REL, Proto-oncogene c-Rel in Homo sapiens [Q04864]

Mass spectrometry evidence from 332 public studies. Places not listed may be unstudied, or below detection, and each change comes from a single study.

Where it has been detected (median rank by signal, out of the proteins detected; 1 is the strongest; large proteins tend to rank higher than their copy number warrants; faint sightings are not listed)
mature monocyte-derived dendritic cells | #440 of 3800 (1 study)
mature monocyte-derived dendritic cells (Homo sapiens with human herpesvirus 2) | #460 of 3800 (1 study)
monocyte-derived mature dendritic cells | #480 of 3900 (1 study)
monocyte-derived mature dendritic cells (Homo sapiens with Human alphaherpesvirus 2) | #500 of 3900 (1 study)
monocyte-derived mature dendritic cells (Homo sapiens with Human alphaherpesvirus 1) | #520 of 3900 (1 study)
RC-K8 cells | #920 of 7800 (1 study)
mature monocyte-derived dendritic cells (Homo sapiens with human herpesvirus 1) | #650 of 3800 (1 study)
Burkitt lymphoma tumor | #1100 of 4900 (1 study)
OCI-Ly1 cells | #1600 of 7900 (1 study)
liver endothelial cells | #1700 of 8400 (1 study)
JeKo-1 cells | #1400 of 5500 (1 study)
intermediate monocytes | #1300 of 4100 (1 study)
Ramos cells | #1500 of 5500 (4 studies, 1200 to 2000)
iPSC-derived microglia | #1800 of 6700 (2 studies, 1600 to 1900)
THP-1 macrophages (Homo sapiens with Vaccinia virus) | #1900 of 7200 (1 study)
U1 cells (Homo sapiens with Human immunodeficiency virus 1) | #1800 of 6400 (1 study)
pleura | #1700 of 5500 (1 study)
brain endothelial cells | #2100 of 8500 (1 study)
blood neutrophils | #1500 of 3800 (7 studies, 250 to 2100)
blood outgrowth endothelial cells | #2300 of 8300 (1 study)
monocyte-derived macrophages | #1900 of 5700 (4 studies, 1900 to 2100)
kidney endothelial cells | #2400 of 8500 (1 study)
aortic endothelial cells | #2400 of 8600 (1 study)
T-ALL cells | #2300 of 7500 (1 study)
lung endothelial cells | #2500 of 8500 (1 study)
HMy2.C1R cells | #2400 of 7700 (1 study)
chronic lymphocytic leukemia cells | #1700 of 3800 (3 studies, 1300 to 2100)
MOLT-4 cells | #2100 of 5600 (2 studies, 1500 to 2600)
SK-N-BE(2) cells | #2400 of 7600 (1 study)
cardiac endothelial cells | #2600 of 8400 (1 study)
NCI-H1568 cells | #2400 of 7200 (1 study)
monocytes (Homo sapiens with Zika virus) | #1500 of 2800 (1 study)
organotypic epidermis | #2300 of 6700 (1 study)
skin | #2100 of 5200 (3 studies, 2100 to 3800)
meninges | #1600 of 3100 (1 study)
neutrophils | #1700 of 3200 (3 studies, 1400 to 2300)
LS180 cells | #3100 of 11000 (1 study)
D283 Med cells | #3000 of 9600 (1 study)
skin organoid epidermis | #2600 of 7100 (1 study)
peripheral blood mononuclear cells | #2400 of 6100 (4 studies, 2100 to 2900)
NCI-H23 cells | #2400 of 6100 (2 studies, 1700 to 3100)
T cells | #2000 of 4200 (4 studies, 1600 to 3500)
Hs 578T cells | #2300 of 5500 (1 study)
monocytes | #1700 of 3000 (3 studies, 1500 to 2100)
urothelial cells (Homo sapiens with BK polyomavirus) | #2700 of 7500 (1 study)
CD4+ T cells | #2800 of 7700 (2 studies, 2400 to 3200)
skin-derived mast cells | #2000 of 4100 (1 study)
KM12C cells | #2600 of 6800 (1 study)
urothelial cells | #2800 of 7500 (1 study)
SW1463 cells | #3000 of 8600 (1 study)
CD8+ T cells | #1800 of 2900 (1 study)
NALM-6 cells | #3100 of 8100 (1 study)
U937 cells | #2600 of 5800 (5 studies, 1500 to 3600)
A549 cells (Homo sapiens with Simian adenovirus Y25 with Severe acute respiratory syndrome coronavirus 2) | #2700 of 6400 (1 study)
A2780 cells | #3000 of 7300 (1 study)
MCF7-TR cells | #1900 of 3100 (1 study)
THP-1 macrophages | #2600 of 5500 (5 studies, 1900 to 3600)
bronchial epithelial cells | #2600 of 5500 (1 study)
macrophages | #2200 of 3900 (1 study)
tear fluid | #2000 of 3200 (2 studies, 1900 to 2200)
T2 cells | #2400 of 4700 (1 study)
iPSC-derived dopaminergic neurons | #3300 of 8800 (1 study)
bronchial epithelial cells (Homo sapiens with Severe acute respiratory syndrome-related coronavirus) | #2700 of 5400 (1 study)
iPSC-derived midbrain progenitor cells | #3000 of 6700 (1 study)
CD34+ hematopoietic stem/progenitor cells | #3000 of 7000 (1 study)
KM12 cells | #2400 of 4300 (1 study)
thymus | #2000 of 3100 (1 study)
Jurkat cells | #3100 of 6800 (11 studies, middle half 2500 to 4100)
low-density neutrophils | #2100 of 3100 (1 study)
TEX cells | #3100 of 6800 (1 study)
esophagus | #2600 of 4700 (2 studies, 1100 to 4100)
MDA-MB-468 cells | #3500 of 8800 (2 studies, 3300 to 3700)
spleen | #2100 of 3200 (1 study)
urothelial tumoroids | #2300 of 3800 (1 study)
bronchial epithelial cells (Homo sapiens with Severe acute respiratory syndrome coronavirus 2) | #2800 of 5400 (1 study)
microglia | #3300 of 7200 (1 study)
endometrium | #2400 of 4000 (1 study)
NB4 cells | #2400 of 3800 (1 study)
lymphoma cell lines | #3700 of 9100 (1 study)
HUVEC | #3700 of 8900 (2 studies, 1700 to 5600)
HD-MB03 cells | #2600 of 4300 (2 studies, 1900 to 3200)
cancer cell lines | #3300 of 6900 (2 studies, 3100 to 3500)
BT-20 cells | #3600 of 8100 (1 study)
lung | #3900 of 9800 (2 studies, 3700 to 4200)
ovarian clear cell carcinoma cells | #3200 of 6100 (1 study)
THP-1 cells | #3200 of 6100 (5 studies, 2600 to 4100)
MCF10A cells | #3500 of 7200 (3 studies, 3400 to 5000)
Merkel cell carcinoma xenograft tumor (Homo sapiens with Mus musculus) | #4200 of 11000 (1 study)
KBM-7 cells | #3600 of 7500 (1 study)
KM12SM cells | #3400 of 6700 (1 study)
KM12L4a cells | #3100 of 5600 (1 study)
K029A cells | #3400 of 6600 (1 study)
HL-60 cells | #3100 of 5500 (2 studies, 2300 to 3900)
leukemic stem/progenitor cells | #3700 of 7800 (1 study)
urothelial tumor cells | #2600 of 3700 (1 study)
breast tumor | #2900 of 4700 (4 studies, 2800 to 3200)
MDA-MB-231 cells | #3200 of 5700 (3 studies, 2500 to 5500)
HaCaT cells (Homo sapiens with Human alphaherpesvirus 1) | #3500 of 6600 (1 study)
MCF-7 cells | #3600 of 6900 (14 studies, middle half 2700 to 4300)
K562 cells | #3700 of 7500 (11 studies, middle half 2900 to 4400)
oral squamous cell carcinoma | #2900 of 4600 (1 study)
SaOS-2 cells | #3200 of 5400 (2 studies, 2600 to 3700)
OPM-2 cells | #3900 of 8100 (1 study)
iPSC-derived macrophages | #3700 of 7200 (2 studies, 2400 to 4900)
NCI-H2030 cells | #3400 of 6200 (1 study)
choroid plexus organoids | #3400 of 6300 (1 study)
A-498 cells | #3800 of 7400 (1 study)
HT-29 cells | #4200 of 9100 (3 studies, 4100 to 5900)
AML blasts | #3300 of 5800 (2 studies, 3200 to 3500)
nasal epithelium ALI culture (Homo sapiens with Severe acute respiratory syndrome coronavirus 2) | #2900 of 4300 (1 study)
T47D cells | #3100 of 4800 (1 study)
pancreatic tumor | #4000 of 8200 (2 studies, 3500 to 4600)
HEK293T cells | #3800 of 7300 (16 studies, middle half 3100 to 4200)
U2OS cells | #3900 of 7700 (6 studies, 2700 to 6000)
prostate cancer organoids | #3800 of 7100 (1 study)
CD8+ CAR-T cells | #3600 of 6400 (1 study)
SW620 cells | #3800 of 7300 (2 studies, 3400 to 4300)
SK-MEL-28 cells | #4700 of 11000 (1 study)
synovial membrane | #3800 of 7000 (1 study)
HFFF-TERT fibroblasts (Homo sapiens with Human betaherpesvirus 5) | #4000 of 7800 (1 study)
MD55A3 cells | #4000 of 7700 (1 study)
craniopharyngioma | #3300 of 5300 (1 study)
H1299 cells | #3900 of 7500 (2 studies, 3200 to 4700)
mammary epithelial and breast cancer cell lines | #3000 of 4300 (1 study)
AML cells | #3400 of 5700 (2 studies, 2700 to 4100)
THP-1 cells (Homo sapiens with Semliki Forest virus) | #3200 of 4900 (1 study)
MV4-11 cells | #3900 of 7400 (3 studies, 3200 to 5200)
MIA PaCa-2 cells | #3800 of 7000 (3 studies, 710 to 4000)
prostate cancer cells | #4500 of 9600 (1 study)
BT-549 cells | #3600 of 6100 (2 studies, 3100 to 4000)
HaCaT cells | #4000 of 7500 (4 studies, 2200 to 4800)
Ishikawa cells | #3800 of 6800 (1 study)
mobilized peripheral blood CD34+ cells | #4200 of 8300 (1 study)
breast | #3500 of 5900 (1 study)
telencephalic organoids | #3600 of 5900 (1 study)
peripheral blood AML blasts | #3500 of 5500 (1 study)
skin tumor | #3800 of 6500 (1 study)
Kasumi-1 cells | #3100 of 4500 (3 studies, 2600 to 3900)
H460 cells | #3800 of 6500 (1 study)
MFM223 and MDA-MB-231 cells | #3900 of 6900 (1 study)
granulosa cells | #3600 of 5700 (1 study)
MEL202 R625G-DEG cells | #4200 of 7900 (1 study)
patient-derived tumoroids | #3900 of 6600 (1 study)
tumor | #3800 of 6200 (1 study)
A549-ACE2 cells (Homo sapiens with Severe acute respiratory syndrome coronavirus 2) | #3800 of 6300 (1 study)
HepG2 cells | #4400 of 8400 (4 studies, 1300 to 6500)
HCT116 cells | #4500 of 8700 (5 studies, 3700 to 5700)
transplanted colon organoids | #4000 of 6700 (1 study)
Huh7 cells | #4800 of 9800 (3 studies, 4200 to 6400)
trophectoderm-like cells | #4500 of 8600 (1 study)
cervical squamous cell carcinoma cells | #3900 of 6300 (1 study)
VL-17A cells | #3800 of 6100 (1 study)
SW480 cells | #4500 of 8500 (3 studies, 3900 to 5200)
colorectal tumor | #4900 of 10000 (1 study)
Caco-2 cells | #4200 of 7100 (2 studies, 3600 to 4700)
SNU-C5 cells (Homo sapiens with Escherichia coli) | #4700 of 9100 (1 study)
Calu-3 cells (Homo sapiens with Severe acute respiratory syndrome coronavirus 2) | #4300 of 7400 (2 studies, 4100 to 4400)
A375 cells | #4700 of 9000 (1 study)
HEK293 cells | #4200 of 7200 (15 studies, middle half 3700 to 4700)
NB1 cells | #4600 of 8300 (2 studies, 3300 to 5900)
lung tumor | #4100 of 6800 (2 studies, 3900 to 4400)
SNU-C5 cells | #4500 of 8000 (1 study)
embryoid bodies | #4300 of 7200 (1 study)
PL-21 cells | #3900 of 5700 (1 study)
KG-1 cells | #4000 of 6000 (1 study)
peripheral blood leukemia cells | #3800 of 5500 (1 study)
PANC-1 cells | #4700 of 8400 (3 studies, 2100 to 5200)
colon organoids | #4400 of 7500 (1 study)
DAOY cells | #4300 of 7000 (1 study)
SUM159PT cells | #4100 of 6400 (1 study)
PLB-985 cells | #3900 of 5900 (1 study)
HAP1 cells | #4400 of 7200 (8 studies, middle half 4000 to 4800)
A549-ACE2 cells | #4100 of 6300 (1 study)
A549 cells | #4500 of 7600 (10 studies, middle half 3600 to 5000)
Mono-Mac-6 cells | #4000 of 6000 (1 study)
metastatic pancreatic ductal adenocarcinoma tumor | #4300 of 7000 (1 study)
cultured cancer cells | #4800 of 8300 (1 study)
QBI-293 cells | #4400 of 7000 (1 study)
OV81.2 cells | #4500 of 7200 (1 study)
KCNR cells | #4900 of 8700 (1 study)
BT-474 cells | #4500 of 7300 (2 studies, 2600 to 6500)
colon goblet cells | #4400 of 6800 (1 study)
luminal progenitor cells | #4100 of 5800 (1 study)
cerebral organoids | #4200 of 6100 (3 studies, 3600 to 4800)
intestinal organoid monolayers (Homo sapiens with microbial community) | #4300 of 6300 (1 study)
DLD-1 cells | #5100 of 8900 (3 studies, 4000 to 6200)
A431 cells | #4800 of 8000 (2 studies, 4500 to 5100)
Flp-In 293 cells | #4700 of 7700 (1 study)
LP-1 cells | #4900 of 8100 (1 study)
NCI-H929 cells | #5000 of 8500 (1 study)
head and neck squamous cell carcinoma tumor | #5200 of 9200 (1 study)
LPS141 cells | #4500 of 6600 (1 study)
OECM-1 cells | #4500 of 6700 (1 study)
LNCaP AI cells | #4500 of 6700 (1 study)
melanoma | #4700 of 7300 (1 study)
ovarian tumor | #5000 of 8100 (2 studies, 4300 to 5600)
Caco-2 cells (Homo sapiens with Severe acute respiratory syndrome coronavirus 2) | #4800 of 7400 (1 study)
VCaP cells | #4700 of 7100 (1 study)
A549-hACE2 cells (Homo sapiens with Severe acute respiratory syndrome coronavirus 2) | #4500 of 6700 (1 study)
endothelial colony forming cells | #5100 of 8300 (1 study)
induced pluripotent stem cells | #5000 of 8000 (3 studies, 4900 to 5600)
Ewing sarcoma cells | #4800 of 7300 (1 study)
A549-hACE2 cells | #4600 of 6700 (1 study)
1321N1 cells | #5900 of 11000 (1 study)
NCI-H660 cells | #5500 of 9500 (1 study)
HEK293 Flp-In cells | #5200 of 8400 (1 study)
H441 cells | #5000 of 7600 (1 study)
MCF7 and T47D cells | #4900 of 7400 (1 study)
SH-SY5Y cells | #5400 of 8700 (5 studies, 4900 to 6100)
embryonic stem cells | #5200 of 8100 (2 studies, 4900 to 5500)
Huh7 cells (Homo sapiens with MERS coronavirus) | #4800 of 6900 (1 study)
Calu-3 cells | #5000 of 7400 (1 study)
medulloblastoma | #5400 of 8200 (1 study)
mammary xenograft tumor (Homo sapiens with Mus musculus) | #5400 of 8100 (1 study)
medulloblastoma tumor | #5500 of 8300 (1 study)
A549 cells (Homo sapiens with Influenza A virus) | #5700 of 8800 (2 studies, 5600 to 5800)
293T cells | #5300 of 7600 (1 study)
293T cells (Homo sapiens with Severe acute respiratory syndrome coronavirus 2) | #5300 of 7600 (1 study)
foreskin fibroblasts | #5800 of 9000 (1 study)
PSN1 cells | #5800 of 8900 (1 study)
Mast97 cells | #5700 of 8700 (1 study)
LNCaP cells | #5800 of 8800 (1 study)
COR-L24 cells | #5800 of 8500 (1 study)
lentoid bodies | #5800 of 8700 (1 study)
MAST109 cells | #5900 of 8700 (1 study)
PC-3 cells | #6300 of 9000 (1 study)

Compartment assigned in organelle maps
cytosol (UniProt gives nucleus) | U2OS cells, A549 cells

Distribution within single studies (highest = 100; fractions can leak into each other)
haematopoietic and lymphoid cancer cell lines 100, upper aerodigestive tract cancer cell lines 57, esophagus cancer cell lines 56, large intestine cancer cell lines 51, down to thyroid cancer cells 26
SUM149PT cells 100, MDA-MB-157 cells 77, MCF7 cells 73, BT-20 cells 69, down to T47D cells 46
HCC1599 cells 100, HCC1937 cells 86, MDA-MB-468 cells 78, HCC2157 cells 77, down to MDA-MB-453 cells 47
Kupffer cells 100, liver sinusoidal endothelial cells 2
MN-60 cells 100, TALL-104 cells 87, MOLT-16 cells 84, COG-LL-317 cells 83, down to SEM cells 36
PLC/PRF/5 cells 100, Huh7 cells 52, Hep3B cells 45, SNU-182 cells 28, down to SNU-387 cells 19
MIA PaCa-2 cells 100, HPAC cells 12, AsPC-1 cells 8, PANC-1 cells 5, down to Panc 10.05 cells 2
PLC/PRF/5 cells 100, Huh7 cells 53, Hep3B cells 45, PH5CM-LTb1 cells 34, down to PH5CH-LTm cells 17

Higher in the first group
human Calu-3 cells; SARS-CoV-2 infection (24 h) vs mock: 1.6-fold (n=3)
primary chronic lymphocytic leukemia B cells from peripheral blood of patients, cultured ex vivo; 7 h after BCR stimulation vs before stimulation: 1.9-fold (n=6)
primary chronic lymphocytic leukemia B cells from peripheral blood of patients, cultured ex vivo; 12 h after BCR stimulation vs before stimulation: 2.3-fold (n=6)
primary chronic lymphocytic leukemia B cells from peripheral blood of patients, cultured ex vivo; 24 h after BCR stimulation vs before stimulation: 2.6-fold (n=6)
primary chronic lymphocytic leukemia B cells from peripheral blood of patients, cultured ex vivo; 48 h after BCR stimulation vs before stimulation: 1.8-fold (n=6)
embryoid bodies differentiated from human hi12 iPSCs vs human hi12 induced pluripotent stem cells; embryoid bodies vs iPSCs: 1.4-fold (n=3)
embryoid bodies differentiated from human HS980 embryonic stem cells vs human HS980 embryonic stem cells; embryoid body differentiation vs undifferentiated stem cells: 1.4-fold (n=3)
subcellular fractions of human fibroblast cells; Sendai virus infection vs uninfected: 1.9-fold (n=3)
human fibroblast cells; Sendai virus (6 h) vs uninfected: 1.4-fold (n=2)
human fibroblast cells; Sendai virus (8 h) vs uninfected: 1.5-fold (n=2)
human HCT116 colorectal cancer cells; BRG1 knockout after 8 months vs early time point: 1.7-fold (n=2)
human HFFF-TERT telomerase-immortalised foreskin fibroblasts; MVA infection with cytosine arabinoside (18 h) vs mock-infected: 2-fold (n=2)
H9 human embryonic stem cells differentiating into induced neurons by NGN2 induction; day 1 vs day 0 of neuronal differentiation: 1.3-fold (n=2)
H9 human embryonic stem cells differentiating into induced neurons by NGN2 induction; day 2 vs day 0 of neuronal differentiation: 1.3-fold (n=2)
laser-microdissected inner epidermis (excluding stratum corneum) of human skin biopsies; lesional psoriasis skin vs healthy control skin: 1.6-fold (n=8)
human induced pluripotent stem cells differentiated into keratinocytes in culture; day 17 of differentiation vs day 0: 2-fold (n=5)
macrophages differentiated from human induced pluripotent stem cells; IFNγ plus LPS (48 h) vs untreated: 4.8-fold (n=3)
macrophages differentiated from human induced pluripotent stem cells; IFNγ plus LPS vs IL-4 (48 h): 6.6-fold (n=3)
human iPSC-derived macrophages (KOLF2 line) differentiated in culture; LPS (6 h) vs unstimulated: 1.9-fold (n=3)
human iPSC-derived macrophages (KOLF2 line) differentiated in culture; LPS (24 h) vs unstimulated: 2.1-fold (n=3)
human Ff-I01 iPSCs differentiated into hepatocyte-like cells in 2D culture; day 4 of differentiation vs day 0 iPSCs: 1.7-fold (n=2)
human Jurkat T cells; activation for 18 h vs unstimulated: 1.7-fold (n=3)
human MM.1S multiple myeloma cells; YKL-06-102 (24 h) vs DMSO: 1.4-fold (n=2)
in vitro polarized macrophages derived from blood monocytes of healthy donors; M1 polarization (LPS + IFN-gamma) vs M2 polarization (IL-4 + IL-13): 2.9-fold (n=3)
human ReNcell neural stem cells differentiated into neurons; day 18 vs day 0 of neuronal induction, 3D culture: 1.5-fold (n=2)
human SH-SY5Y neuroblastoma cells; retinoic acid then retinoic acid plus TPA in 10% FBS for 6 days vs undifferentiated: 3.3-fold (n=3)
human SK-N-BE2 neuroblastoma cells; VZV infection (48 h) vs uninfected: 1.6-fold (n=12)
sonicate fluid from arthroplasty components removed at revision surgery from people; periprosthetic joint infection vs non-infectious arthroplasty failure: 2.5-fold (n=24)
human THP-1 monocytic cells; LPS (100 ng/ml, 24 h) vs untreated: 2.8-fold (n=3)
PMA-differentiated human THP-1 cells expressing dCas9-KRAB (CRISPRi); LPS (100 ng/ml, 8 h) vs unstimulated: 2.1-fold (n=6)
PMA-differentiated human THP-1 macrophages; LPS + IFNγ (48 h) vs PBS control: 4.9-fold (n=4)
nuclei isolated from PMA-differentiated human THP-1 macrophage-like cells; LPS (60 min) vs untreated: 5.1-fold (n=6)
human naive pluripotent stem cells differentiated in 2D culture toward trophectoderm; 2% DMSO vs N2B27 medium without DMSO: 1.5-fold
human U937 promonocytic cells; prostratin vs untreated: 1.4-fold (n=3)

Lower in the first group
human 22Rv1 prostate cancer cells vs human RWPE-1 benign prostate epithelial cells; 22Rv1 prostate cancer cells vs benign RWPE-1 cells, both in MEM: 1.8-fold (n=3)
human ASC/TERT1 adipose-derived mesenchymal stem cells carrying an empty vector; osteogenic induction for 14 days vs growth medium (day 0), mock control cells: 1.8-fold (n=3)
human ASC/TERT1 adipose-derived mesenchymal stem cells carrying a control shRNA vector; osteogenic induction for 14 days vs growth medium (day 0), control shRNA cells: 2.7-fold (n=3)
primary B cells isolated from human peripheral blood and cultured; EBV infection (28 days) vs uninfected: 1.7-fold (n=3)
esophageal biopsies from humans; Barrett's esophagus vs normal esophagus: 4.7-fold (n=5)
human HEK293T cells; chronic heat stress 39 °C for 4 days vs 37 °C, wild type: 1.5-fold (n=3)
human HEK293T cells; cysteine-free medium vs complete medium (24 h): 1.8-fold (n=4)
human HEK293T cells; MG132 vs DMSO in complete medium: 1.9-fold (n=4)
human HEK293T cells; MG132 vs DMSO in cysteine-free medium: 2.4-fold (n=4)
human Hep3B hepatoma cells with endogenous PNPLA3 (HiBiT-tagged); PNPLA3-I148M vs wild-type PNPLA3, both treated with oleic acid for 16 h: 1.3-fold (n=8)
human KOLF2.1J iPSCs differentiated into neurons in culture; day 7 of neuronal differentiation vs undifferentiated iPSCs: 1.5-fold (n=5)
human Ff-I01 iPSCs differentiated into hepatocyte-like cells in 2D culture; day 17 of differentiation vs day 0 iPSCs: 1.8-fold (n=2)
human K029A melanoma cells; chronic BRAF-inhibitor resistant vs parental, both DMSO-treated: 2-fold (n=3)
human K562 chronic myeloid leukemia cells and their imatinib-resistant derivative ImR; imatinib-resistant ImR vs parental K562, both drug-free: 1.5-fold (n=4)
human LNCaP prostate cancer cells vs human RWPE-1 benign prostate epithelial cells; LNCaP prostate cancer cells vs benign RWPE-1 cells, both in MEM: 3.5-fold (n=3)
human MCF7 breast cancer cells; STARD7 shRNA knockdown vs control shRNA: 2.2-fold (n=3)
human MCF7 breast cancer cells; long-term estrogen-deprived (LTED) cells in their own estrogen-free medium vs parental cells in normal medium: 1.6-fold (n=3)
human MCF7 breast cancer cells; long-term estrogen deprivation vs parental regular medium: 1.6-fold (n=3)
human PC3 prostate cancer cells vs human RWPE-1 benign prostate epithelial cells; PC3 prostate cancer cells vs benign RWPE-1 cells, both in MEM: 3.7-fold (n=3)
human SW620 colorectal adenocarcinoma cells vs human SW480 colorectal adenocarcinoma cells; SW620 vs SW480 cells: 1.3-fold (n=3)

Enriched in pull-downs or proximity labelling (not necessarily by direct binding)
anti-V5 pull-downs from human HAP1 cells; GSE1-V5 pull-down vs untagged control pull-down, both etoposide-treated: 2-fold (n=3)
anti-IGF2BP3 or control IgG immunoprecipitates from human HCT116 cells; anti-IGF2BP3 pull-down vs control IgG, DMSO vehicle: quantified only in IGF2BP3 DMSO (n=3)
anti-IGF2BP3 or control IgG immunoprecipitates from human HCT116 cells; anti-IGF2BP3 pull-down with RNase wash vs control IgG, DMSO vehicle: quantified only in IGF2BP3 DMSO RNase (n=3)
anti-FLAG pull-downs from human HEK293T cells; NUDT5-3xFlag pull-down vs untagged control pull-down: 2.6-fold (n=3, technical repeats)
anti-FLAG pull-downs from human HEK293T cells; NUDT5 Y74F-3xFlag pull-down vs untagged control pull-down: 2.7-fold (n=3, technical repeats)

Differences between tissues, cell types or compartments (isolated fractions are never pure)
Homo sapiens CD4+ T cells; nucleus vs cytosol, resting cells: 2.3-fold lower (n=3)
Homo sapiens CD4+ T cells; membrane/organelle fraction vs cytosol, resting cells: 2.6-fold lower (n=3)

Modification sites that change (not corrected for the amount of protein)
S272 phosphorylation (Q04864): human HaCaT cells; 10% serum (10 min) vs untreated: 3.5-fold higher (n=4)
T435 phosphorylation (Q04864): human BL-2 Burkitt lymphoma cells; 30 min anti-IgM stimulation vs unstimulated, both with DMSO solvent: 1.5-fold higher (n=2)